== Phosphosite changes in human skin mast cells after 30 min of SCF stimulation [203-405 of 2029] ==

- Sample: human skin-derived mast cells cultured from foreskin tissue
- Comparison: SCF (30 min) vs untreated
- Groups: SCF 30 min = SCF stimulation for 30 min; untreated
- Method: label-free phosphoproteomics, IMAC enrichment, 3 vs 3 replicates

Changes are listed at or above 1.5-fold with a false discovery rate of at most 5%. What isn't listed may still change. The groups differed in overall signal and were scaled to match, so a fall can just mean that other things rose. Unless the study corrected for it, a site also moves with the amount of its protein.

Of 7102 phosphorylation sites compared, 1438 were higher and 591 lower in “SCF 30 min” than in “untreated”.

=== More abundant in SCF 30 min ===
- RAB44 S399, Ras-related protein Rab-44 [Q7Z6P3]  12x
- NBEAL2 T1867, Neurobeachin-like protein 2 [Q6ZNJ1]  12x
- STK10 T952, Serine/threonine-protein kinase 10 [O94804]  11x
- ELMSAN1 T655, ELM2 and SANT domain-containing protein 1 [A0A0A0MSU2]  11x
- CRTC3 S443, CREB-regulated transcription coactivator 3 [Q6UUV7]  11x
- PHIP S1315, PH-interacting protein [Q8WWQ0]  11x
- PBXIP1 S43, Pre-B-cell leukemia transcription factor-interacting protein 1 [Q96AQ6]  11x
- AKT1S1 T246, Proline-rich AKT1 substrate 1 [Q96B36]  11x
- HPS4 S272, BLOC-3 complex member HPS4 [Q9NQG7]  11x
- NHERF1 S280, Na(+)/H(+) exchange regulatory cofactor NHE-RF1 [O14745]  11x
- SNTB2 S222, Beta-2-syntrophin [Q13425]  11x
- EI24 S330, Etoposide-induced protein 2.4 homolog [O14681]  11x
- RAB37 S23, Ras-related protein Rab-37 [Q96AX2]  11x
- TNIP1 S77, TNFAIP3-interacting protein 1 [Q15025]  10x
- SRPK2 S497, SRSF protein kinase 2 [P78362]  10x
- SLMAP S148, Sarcolemmal membrane-associated protein [Q14BN4]  10x
- MICAL1 S617, [F-actin]-monooxygenase MICAL1 [Q8TDZ2]  10x
- LARP1 S774, La-related protein 1 [Q6PKG0]  10x
- KIT S965, Mast/stem cell growth factor receptor Kit [P10721]  10x
- TRRAP S2077, Transformation/transcription domain-associated protein [Q9Y4A5]  10x
- AP3D1 S658, AP-3 complex subunit delta-1 [O14617]  10x
- EPN1 S454, Epsin-1 [Q9Y6I3]  10x
- DBNL S283, Drebrin-like protein [Q9UJU6]  9.9x
- ADD3 T12, Gamma-adducin [Q9UEY8]  9.9x
- RAP1GAP2 S544, Rap1 GTPase-activating protein 2 [Q684P5]  9.8x
- ARHGAP6 S939, Rho GTPase-activating protein 6 [O43182]  9.7x
- KIT S959, Mast/stem cell growth factor receptor Kit [P10721]  9.6x
- RBM34 S14, RNA-binding protein 34 [P42696]  9.6x
- EIF4B S445, Eukaryotic translation initiation factor 4B [P23588]  9.4x
- BCLAF3 S192, BCLAF1 and THRAP3 family member 3 [A2AJT9]  9.4x
- NUP98 T670, Nuclear pore complex protein Nup98-Nup96 [P52948]  9.3x
- CENPV T101, Centromere protein V [Q7Z7K6]  9.1x
- KIT Y609, Mast/stem cell growth factor receptor Kit [P10721]  9x
- JUN/JUND S73, Transcription factor Jun [P05412]  9x
- RAD23B S160, UV excision repair protein RAD23 homolog B [P54727]  9x
- SMIM1 S27, Small integral membrane protein 1 [B2RUZ4]  9x
- ZNF22 S49, Zinc finger protein 22 [P17026]  8.9x
- AKT1S1 S183, Proline-rich AKT1 substrate 1 [Q96B36]  8.9x
- ARFIP1 S79, Arfaptin-1 [P53367]  8.9x
- AHNAK S511, Neuroblast differentiation-associated protein AHNAK [Q09666]  8.7x
- MICAL3 S1310, [F-actin]-monooxygenase MICAL3 [Q7RTP6]  8.6x
- CBLL1 S201, E3 ubiquitin-protein ligase Hakai [Q75N03]  8.6x
- WIZ S1146, Protein Wiz [O95785]  8.6x
- SUGT1 T265, Protein SGT1 homolog [Q9Y2Z0]  8.6x
- DOK3 S194, Docking protein 3 [Q7L591]  8.5x
- RPRD2 S1099, Regulation of nuclear pre-mRNA domain-containing protein 2 [Q5VT52]  8.5x
- PAK1 T212, Serine/threonine-protein kinase PAK 1 [Q13153]  8.5x
- RAPGEF2 S935, Rap guanine nucleotide exchange factor 2 [Q9Y4G8]  8.5x
- LARP7 S299, La-related protein 7 [Q4G0J3]  8.5x
- EPB41L1 T475, Band 4.1-like protein 1 [Q9H4G0]  8.5x
- ZC3HC1 S321, Nuclear-interacting partner of ALK [Q86WB0]  8.4x
- PRAG1 S745, Inactive tyrosine-protein kinase PRAG1 [Q86YV5]  8.4x
- NELFE S51, Negative elongation factor E [P18615]  8.4x
- PCIF1 T150, mRNA (2'-O-methyladenosine-N(6)-)-methyltransferase [Q9H4Z3]  8.4x
- BIN2 S249, Bridging integrator 2 [A0A0A0MT10]  8.3x
- SLAIN2 S87, SLAIN motif-containing protein 2 [Q9P270]  8.3x
- ZFP36L1 S92, Zinc finger protein 36, C3H1 type-like 1 [Q07352]  8.3x
- DYNC1H1 S4368, Cytoplasmic dynein 1 heavy chain 1 [Q14204]  8.2x
- CIC S645, Protein capicua homolog [Q96RK0]  8.2x
- ACBD3 S43, Golgi resident protein GCP60 [Q9H3P7]  8.2x
- LMNB2 T34, Lamin-B2 [Q03252]  8.2x
- VWA5A S634, von Willebrand factor A domain-containing protein 5A [O00534]  8.1x
- STMN1 S63, Stathmin [P16949]  8.1x
- DCK S11, Deoxycytidine kinase [P27707]  8.1x
- NOP2 S58, 28S rRNA (cytosine(4447)-C(5))-methyltransferase [P46087]  8.1x
- ADD1 S12, Alpha-adducin [P35611]  8.1x
- SPECC1L T69, Sperm antigen with calponin homology and coiled-coil domains 1 like [Q69YQ0]  8x
- PDCD4 S457, Programmed cell death protein 4 [Q53EL6]  8x

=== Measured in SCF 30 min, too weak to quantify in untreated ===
- NBN S397, Nibrin [O60934]  3/3 replicates
- NHSL3 S447, NHS-like protein 3 [Q9P206]  3/3 replicates
- TNS1 S558, Tensin-1 [Q9HBL0]  3/3 replicates
- KHSRP S144, Far upstream element-binding protein 2 [Q92945]  3/3 replicates
- WIZ S983, Protein Wiz [O95785]  3/3 replicates
- PIP4P1 S69, Type 1 phosphatidylinositol 4,5-bisphosphate 4-phosphatase [Q86T03]  3/3 replicates
- ARHGEF12 S190, Rho guanine nucleotide exchange factor 12 [Q9NZN5]  3/3 replicates
- COBLL1 S821, Cordon-bleu protein-like 1 [Q53SF7]  3/3 replicates
- PNPLA6 S372, Neuropathy target esterase [Q8IY17]  3/3 replicates
- EIF4EBP2 T70, Eukaryotic translation initiation factor 4E-binding protein 2 [Q13542]  3/3 replicates
- TRIM47 S461, E3 ubiquitin-protein ligase TRIM47 [Q96LD4]  3/3 replicates
- TBC1D5 S44, TBC1 domain family member 5 [Q92609]  3/3 replicates
- WDR89 Y276 and/or Y282, WD repeat-containing protein 89 [Q96FK6]  3/3 replicates
- ZFYVE16 S939, Zinc finger FYVE domain-containing protein 16 [Q7Z3T8]  3/3 replicates
- SYMPK S1173, Symplekin [Q92797]  3/3 replicates
- ARHGEF12 S341, Rho guanine nucleotide exchange factor 12 [Q9NZN5]  3/3 replicates
- LMNA S426, Prelamin-A/C [P02545]  3/3 replicates
- SRSF7 S175, Serine/arginine-rich splicing factor 7 [Q16629]  3/3 replicates
- ELK1 S324, ETS domain-containing protein Elk-1 [P19419]  3/3 replicates
- AKAP13 T2391, A-kinase anchor protein 13 [Q12802]  3/3 replicates
- TMEM87A S540, Transmembrane protein 87A [Q8NBN3]  3/3 replicates
- TOM1 T164, Target of Myb1 membrane trafficking protein [O60784]  3/3 replicates
- MAP7D1 S70, MAP7 domain-containing protein 1 [Q3KQU3]  3/3 replicates
- CARMIL1 S1280, F-actin-uncapping protein LRRC16A [Q5VZK9]  3/3 replicates
- TSC2 S1130, Tuberin [P49815]  3/3 replicates
- FOXO3 S253, Forkhead box protein O3 [O43524]  3/3 replicates
- TMEM11 S13, Transmembrane protein 11, mitochondrial [P17152]  3/3 replicates
- ARHGDIA S24, Rho GDP-dissociation inhibitor 1 [P52565]  3/3 replicates
- CHAMP1 S376, Chromosome alignment-maintaining phosphoprotein 1 [Q96JM3]  3/3 replicates
- SRRM2 T903, Serine/arginine repetitive matrix protein 2 [Q9UQ35]  3/3 replicates
- NAV1 S1000, Neuron navigator 1 [Q8NEY1]  3/3 replicates
- PUF60 T314, Poly(U)-binding-splicing factor PUF60 [Q9UHX1]  3/3 replicates
- STK17B S10, Serine/threonine-protein kinase 17B [O94768]  3/3 replicates
- TERF2IP S43, Telomeric repeat-binding factor 2-interacting protein 1 [Q9NYB0]  3/3 replicates
- ANKRD11 S1385, Ankyrin repeat domain-containing protein 11 [Q6UB99]  3/3 replicates
- DLC1 S598, Rho GTPase-activating protein 7 [Q96QB1]  3/3 replicates
- CIC S227, Protein capicua homolog [Q96RK0]  3/3 replicates
- SMARCAL1 S112, SWI/SNF-related matrix-associated actin-dependent regulator of chromatin subfamily A-like protein 1 [Q9NZC9]  3/3 replicates
- SH3BP1 S695, SH3 domain-binding protein 1 [Q9Y3L3]  3/3 replicates
- POM121C/POM121 S935, Nuclear envelope pore membrane protein POM 121C [A8CG34]  3/3 replicates
- PHACTR4 S150, Phosphatase and actin regulator 4 [Q8IZ21]  3/3 replicates
- MEF2BNB S68, Protein MEF2BNB [K7ENY0]  3/3 replicates
- PHF2/PHF8 S929, Lysine-specific demethylase PHF2 [O75151]  3/3 replicates
- KDM3B S289, Lysine-specific demethylase 3B [Q7LBC6]  3/3 replicates
- RTN4 S121, Reticulon-4 [Q9NQC3]  3/3 replicates
- MAF1 S75, Repressor of RNA polymerase III transcription MAF1 homolog [Q9H063]  3/3 replicates
- TAF7 S171, Transcription initiation factor TFIID subunit 7 [Q15545]  3/3 replicates
- CARMIL1 S1288, F-actin-uncapping protein LRRC16A [Q5VZK9]  3/3 replicates
- ALG3 S11, Dol-P-Man:Man(5)GlcNAc(2)-PP-Dol alpha-1,3-mannosyltransferase [Q92685]  3/3 replicates
- PML S512, Protein PML [P29590]  3/3 replicates
- AHNAK S5099, Neuroblast differentiation-associated protein AHNAK [Q09666]  3/3 replicates
- BIN2 S361, Bridging integrator 2 [A0A0A0MT10]  3/3 replicates
- NUP133 S50, Nuclear pore complex protein Nup133 [Q8WUM0]  3/3 replicates
- MAP3K11 S758, Mitogen-activated protein kinase kinase kinase 11 [Q16584]  3/3 replicates
- PIP4P1 S8, Type 1 phosphatidylinositol 4,5-bisphosphate 4-phosphatase [Q86T03]  3/3 replicates
- ZMYND11 S403, Zinc finger MYND domain-containing protein 11 [Q15326]  3/3 replicates
- ZFP36 S96, Tristetraprolin [M0QY76]  3/3 replicates
- ARHGEF40 S419, Rho guanine nucleotide exchange factor 40 [Q8TER5]  3/3 replicates
- SNX1 T41, Sorting nexin-1 [Q13596]  3/3 replicates
- MTDH S494, Protein LYRIC [Q86UE4]  3/3 replicates
- DDX46 S804, Probable ATP-dependent RNA helicase DDX46 [Q7L014]  3/3 replicates
- MAP4K5 S400, Mitogen-activated protein kinase kinase kinase kinase 5 [Q9Y4K4]  3/3 replicates
- PTK2 S910, Focal adhesion kinase 1 [Q05397]  3/3 replicates
- RAB44 T403, Ras-related protein Rab-44 [Q7Z6P3]  3/3 replicates
- USP24 S88, Ubiquitin carboxyl-terminal hydrolase 24 [Q9UPU5]  3/3 replicates
- MAPK3 Y204, Mitogen-activated protein kinase 3 [P27361]  3/3 replicates
- UTP14A S437, U3 small nucleolar RNA-associated protein 14 homolog A [Q9BVJ6]  3/3 replicates

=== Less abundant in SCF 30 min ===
- TNS1 S1373, Tensin-1 [Q9HBL0]  4.3x
- PAXBP1 S262, PAX3- and PAX7-binding protein 1 [Q9Y5B6]  4.3x
- CYLD S418, Ubiquitin carboxyl-terminal hydrolase CYLD [Q9NQC7]  4.2x
- TBC1D24 T317 and/or S322 and/or S324, TBC1 domain family member 24 [Q9ULP9]  4.2x
- SRRM2 S1550, Serine/arginine repetitive matrix protein 2 [Q9UQ35]  4.2x
- ARHGAP45 S25, Rho GTPase-activating protein 45 [Q92619]  4.2x
- ATXN2 S728, Ataxin-2 [Q99700]  4.2x
- PPIG S397, Peptidyl-prolyl cis-trans isomerase G [Q13427]  4.2x
- TPPP S160, Tubulin polymerization-promoting protein [O94811]  4.1x
- SRSF3 S138 and/or S140, Serine/arginine-rich splicing factor 3 [P84103]  4.1x
- MAP4K4/MINK1/TNIK T181, Mitogen-activated protein kinase kinase kinase kinase 4 [O95819]  4.1x
- STK10 S438, Serine/threonine-protein kinase 10 [O94804]  4.1x
- ZNF407 S1262, Zinc finger protein 407 [Q9C0G0]  4.1x
- HECTD1 S1487, E3 ubiquitin-protein ligase HECTD1 [Q9ULT8]  4x
- LMO7 S895, LIM domain only protein 7 [Q8WWI1]  4x
- NCOR1 T1367, Nuclear receptor corepressor 1 [O75376]  4x
- RSRC2 S4, Arginine/serine-rich coiled-coil protein 2 [Q7L4I2]  4x
- EIF4G3 S495, Eukaryotic translation initiation factor 4 gamma 3 [O43432]  4x
- CD44 S706, CD44 antigen [P16070]  4x
- PIK3C2B S13, Phosphatidylinositol 4-phosphate 3-kinase C2 domain-containing subunit beta [O00750]  3.9x
- MED1 S1401, Mediator of RNA polymerase II transcription subunit 1 [Q15648]  3.9x
- LBR S97, Lamin-B receptor [Q14739]  3.8x
- LYST S2676, Lysosomal-trafficking regulator [Q99698]  3.8x
- PPP4R3A S777, Serine/threonine-protein phosphatase 4 regulatory subunit 3A [Q6IN85]  3.8x
- EVA1A S114, Protein eva-1 homolog A [Q9H8M9]  3.7x
- CD44 T720, CD44 antigen [P16070]  3.7x
- TBC1D10B T152, TBC1 domain family member 10B [Q4KMP7]  3.6x
- MRGPRX2 T321, Mas-related G-protein coupled receptor member X2 [Q96LB1]  3.6x
- CEBPE S204 and/or Y207, CCAAT/enhancer-binding protein epsilon [Q15744]  3.6x
- MEF2D S180, Myocyte-specific enhancer factor 2D [Q14814]  3.6x
- KIT S967, Mast/stem cell growth factor receptor Kit [P10721]  3.6x
- CTTNBP2 S475, Cortactin-binding protein 2 [Q8WZ74]  3.6x
- LCP2 S207, Lymphocyte cytosolic protein 2 [Q13094]  3.6x
- MAP3K1 S1018, Mitogen-activated protein kinase kinase kinase 1 [Q13233]  3.6x
- TANK S129, TRAF family member-associated NF-kappa-B activator [Q92844]  3.6x
- ZNF318 S2091, Zinc finger protein 318 [Q5VUA4]  3.5x
- LRRFIP2 S320, Leucine-rich repeat flightless-interacting protein 2 [Q9Y608]  3.5x
- ARL6IP4 S182, ADP-ribosylation factor-like protein 6-interacting protein 4 [Q66PJ3]  3.5x
- SCARF1 S753, Scavenger receptor class F member 1 [Q14162]  3.5x
- AKAP5 S148, A-kinase anchor protein 5 [P24588]  3.5x
- YAF2 S6, YY1-associated factor 2 [Q8IY57]  3.5x
- ITSN2 S867, Intersectin-2 [A0A087WVF7]  3.5x
- FMNL1 S184, Formin-like protein 1 [O95466]  3.5x
- SRSF7 S233, Serine/arginine-rich splicing factor 7 [Q16629]  3.4x
- C1orf21 S115, Uncharacterized protein C1orf21 [Q9H246]  3.4x
- GTF2F1 S442, General transcription factor IIF subunit 1 [P35269]  3.4x
- PRKCB/PRKCA T500, Protein kinase C beta type [P05771]  3.3x
- SEPTIN9 T142, Septin-9 [Q9UHD8]  3.3x
- AHNAK S5857, Neuroblast differentiation-associated protein AHNAK [Q09666]  3.3x
- MPRIP S292, Myosin phosphatase Rho-interacting protein [Q6WCQ1]  3.3x
- MME S713, Neprilysin [P08473]  3.3x
- GCSAML T35, Germinal center-associated signaling and motility-like protein [Q5JQS6]  3.3x
- RABEP1 S410, Rab GTPase-binding effector protein 1 [Q15276]  3.3x
- RALGAPB T379, Ral GTPase-activating protein subunit beta [Q86X10]  3.3x
- MANBA S146 and/or Y150, Beta-mannosidase [O00462]  3.3x
- SH3KBP1 S410, SH3 domain-containing kinase-binding protein 1 [Q96B97]  3.3x
- GTF2I T558, General transcription factor II-I [P78347]  3.3x
- CLIP2 S18, CAP-Gly domain-containing linker protein 2 [Q9UDT6]  3.3x
- AHNAK S5782, Neuroblast differentiation-associated protein AHNAK [Q09666]  3.3x
- SRSF6 S314, Serine/arginine-rich splicing factor 6 [Q13247]  3.2x
- MICALL2 S143, MICAL-like protein 2 [Q8IY33]  3.2x
- PDLIM2 S134, PDZ and LIM domain protein 2 [Q96JY6]  3.2x
- FOXK1 T436, Forkhead box protein K1 [P85037]  3.2x
- CLASP2 S360, CLIP-associating protein 2 [O75122]  3.2x
- THRAP3 S672, Thyroid hormone receptor-associated protein 3 [Q9Y2W1]  3.2x
- ELMO1 S344, Engulfment and cell motility protein 1 [Q92556]  3.2x
- DOCK11 S1237, Dedicator of cytokinesis protein 11 [Q5JSL3]  3.2x
- SKP1 T131, S-phase kinase-associated protein 1 [P63208]  3.2x